== RPL7C – Large ribosomal subunit protein uL30x, Arabidopsis thaliana [P60039] ==

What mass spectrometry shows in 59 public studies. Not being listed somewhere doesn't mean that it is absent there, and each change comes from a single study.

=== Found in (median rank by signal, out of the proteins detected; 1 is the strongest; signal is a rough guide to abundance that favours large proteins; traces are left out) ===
  embryo	rank 170 of 1900 (1 study)
  dry seed	rank 230 of 2800 (1 study)
  cultured cells	rank 310 of 3500 (3 studies, 200 to 430)
  mature pollen	rank 320 of 3700 (1 study)
  cell suspension culture	rank 430 of 4800 (1 study)
  seed	rank 560 of 7800 (1 study)
  whole plant	rank 470 of 4500 (4 studies, 360 to 750)
  root	rank 540 of 5700 (6 studies, 280 to 1200)
  rosette	rank 400 of 3100 (4 studies, 250 to 700)
  seedling (Arabidopsis thaliana with Actinacidiphila cocklensis)	rank 350 of 2400 (1 study)
  seedling (Arabidopsis thaliana with Actinacidiphila bryophytorum)	rank 360 of 2400 (1 study)
  shoot	rank 540 of 4400 (5 studies, 400 to 2200)
  seedling	rank 670 of 3800 (19 studies, middle half 530 to 830)
  leaf	rank 680 of 2900 (10 studies, middle half 460 to 1100)
  leaf epidermis	rank 910 of 3700 (1 study)
  leaf epidermis (Arabidopsis thaliana with Fusarium graminearum)	rank 1800 of 3600 (1 study)

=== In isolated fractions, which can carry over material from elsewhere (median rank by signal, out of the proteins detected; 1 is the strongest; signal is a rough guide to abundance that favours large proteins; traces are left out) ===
  cell suspension culture, soluble fraction	rank 180 of 6000 (1 study)
  inflorescence, nuclei-enriched extract	rank 150 of 3200 (1 study)
  cultured cells, clathrin-coated vesicles	rank 220 of 3400 (1 study)
  leaf, membranes	rank 330 of 2600 (1 study)
  chloroplasts	rank 420 of 3700 (1 study)
  cotyledon, soluble fraction	rank 310 of 1800 (1 study)
  root, plasma membrane	rank 810 of 4800 (1 study)
  leaf, cell wall	rank 630 of 2300 (1 study)

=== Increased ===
  phosphate vs phosphate-starved, in Arabidopsis thaliana suspension cell cultures: 1.6-fold (n=4)
  8 h high light vs normal light, in leaves of 5-week-old Arabidopsis thaliana Col-0 plants: 2.3-fold (n=4)
  bpg2 mutant with heterozygous uS10c deletion vs wild type, in 3-day-old Arabidopsis thaliana seedlings: 1.9-fold (n=3)
  48 h phosphate resupply vs continued phosphate starvation, in shoots of Arabidopsis thaliana seedlings: 2.1-fold (n=4)

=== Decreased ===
  150 mM NaCl for 2 days vs untreated, in Col-0, in seedlings of Arabidopsis thaliana Col-0: 4.3-fold (n=3)
  nitrogen starvation vs control with nitrogen, in atg7 knockout, in Arabidopsis thaliana plants: 2.1-fold (n=4)